Drosophila melanogaster Stim – Stromal interaction molecule homolog [P83094]

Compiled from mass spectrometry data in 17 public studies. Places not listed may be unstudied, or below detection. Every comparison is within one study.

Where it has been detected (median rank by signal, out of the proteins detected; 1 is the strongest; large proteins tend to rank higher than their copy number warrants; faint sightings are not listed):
S2R+ cells: #1100 of 4200 (1 study)
testis: #1300 of 5700 (1 study)
male accessory gland: #970 of 1500 (1 study)
whole body: #1900 of 4900 (2 studies, 1700 to 2000)
prepupa: #2500 of 6900 (1 study)
head: #2300 of 5300 (3 studies, 2200 to 2400)
flight muscle: #1500 of 2200 (1 study)
larva: #2900 of 5100 (2 studies, 2400 to 3300)

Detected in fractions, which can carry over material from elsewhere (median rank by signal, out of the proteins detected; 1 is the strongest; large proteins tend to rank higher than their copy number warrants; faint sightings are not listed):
ovarian somatic cells, chromatin: #130 of 690 (1 study)
S2 cells, lipid droplets: #390 of 4100 (1 study)
Kc167 cells, nucleus: #500 of 3600 (1 study)
L2-4 cells, soluble nuclear extract: #970 of 3800 (1 study)
L2-4 cells, membranes: #1100 of 3900 (1 study)
embryo, nucleus: #1100 of 3600 (1 study)

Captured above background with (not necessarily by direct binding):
NeutrAvidin pull-downs of biotinylated proteins from fat body of Drosophila melanogaster larvae 6 h after wing imaginal disc ablation | Golgi Mgat2-TurboID vs cytosolic V5-TurboID labeling | 2× (n=3)
NeutrAvidin pull-downs of biotinylated proteins from fat body of Drosophila melanogaster larvae 6 h after wing imaginal disc ablation | ER BirA*G3-ER vs cytosolic V5-TurboID labeling | 3.4× (n=3)
NeutrAvidin pull-downs of biotinylated proteins from fat body of Drosophila melanogaster larvae 6 h after wing imaginal disc ablation | Golgi Mgat2-TurboID vs lacZ without TurboID | quantified only in Golgi Mgat2-TurboID (n=3)
NeutrAvidin pull-downs of biotinylated proteins from fat body of non-ablated Drosophila melanogaster larvae, sampled at the 0 h time point | Golgi Mgat2-TurboID vs lacZ without TurboID | quantified only in Golgi Mgat2-TurboID (n=3); this study has 2 more such comparisons
streptavidin pull-downs of biotinylated proteins from Drosophila S2 cells | dSTING-MiniTurbo pull-down vs EGFP control | 4.1× (n=6)